## HexCer 34:2;O2

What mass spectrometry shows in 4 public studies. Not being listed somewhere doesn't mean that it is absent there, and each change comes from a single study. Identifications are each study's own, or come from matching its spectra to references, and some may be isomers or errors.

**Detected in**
MIA PaCa-2 cells (Homo sapiens): 1 study
RCC4 cells (Homo sapiens): 1 study
C2C12 cells (Mus musculus): 1 study
feces (Mus musculus): 1 study